Water-soluble metabolites in human prostate cancer tissue (targeted LC-MRM, positive mode)

Frozen, pathologically verified prostate cancer tissue was extracted with methanol, water and chloroform. The aqueous, protein-free fraction was measured on a targeted HILIC triple-quadrupole panel of about 240 metabolites involved in central metabolism. Patients were African American and European American men, and each tumour had a matched benign adjacent sample.

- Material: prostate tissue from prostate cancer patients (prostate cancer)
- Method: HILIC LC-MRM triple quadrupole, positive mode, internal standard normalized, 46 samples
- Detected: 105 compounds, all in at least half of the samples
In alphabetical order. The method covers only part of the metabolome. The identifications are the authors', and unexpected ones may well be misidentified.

1-Methylnicotinamide; 1-Methyltryptophan; 2-Aminoheptanoic acid; 2-Aminooctanoic acid; 2-Hydroxypyridine; 2-Methylglutamic acid; 2-Methylglutaric acid; 3-Hydroxy-3-methylglutaryl-CoA; 3-Hydroxykynurenine; 3-Phosphoserine; 4-Acetamidobutanoic acid; 4-Aminobutyraldehyde; 4-Aminobutyric acid; 4-Hydroxybutyric acid or Choline; 4-Methyl-2-oxopentanoic acid; 5-Hydroxyindoleacetic acid; 5-Oxoproline; 7-Methylguanosine; Acetylcholine; Adenine; ADP-ribose; AICAR; Alanine; AMP; Arginine or N-Acetylornithine; Argininosuccinic acid.
Asparagine; Aspartyl-phenylalanine; cAMP; CAR 2:0; CAR 4:0; CAR 5:0; CAR 7:0; CAR 8:0; Carnitine; Citrulline; CMP; Creatinine; Cystathionine; Cysteine; Cystine; Cytosine; dCMP; Deoxycarnitine; dGMP; Dimethylarginine; Ergothioneine; Erythronolactone; Glucosamine; Glucosamine 1-phosphate; Glutamic acid; Glutamine.
Glutamyl-alanine; Glutathione; Gly-Leu; Glycine; Glycyl-glycine; GMP; Guanosine; Histamine; Histidine; Homocysteine; Homoserine or Threonine; Hypoxanthine; Inositol 1-phosphate; Isoleucine; Kynurenic acid; Kynurenine; LPC 18:0; Lysine; Malonyl-CoA; Methylhistidine; myo-Inositol; Myristic acid; Myristoleic acid; N,N-Dimethylglycine or Methylalanine; N-Acetylalanine; N-Acetylaspartylglutamic acid.
N-Acetylglutamine; N-Acetyllysine; N-Acetylmethionine; N-Carbamoylaspartic acid; NAD+; Nicotinamide; Nicotinamide ribotide; Nonadecanoic acid; Phenylalanine; Phenylalanyl-glutamic acid; Phosphocholine; Pipecolic acid; Proline; Purine; Putrescine; S-Adenosylhomocysteine; S-Ribosyl-homocysteine; Serine; Spermidine; Succinyl-CoA; Thiamine; Tryptophan; Tyrosine; UMP; Uracil; Urea.
Valine.

The detected compounds span amino acids, acylcarnitines, nucleotides and nucleosides, polyamines such as putrescine and spermidine, NAD+ and its precursors, and one-carbon metabolites such as S-adenosylhomocysteine. Tumour pieces also contain stroma and some benign glands, so the profile is of mixed tissue.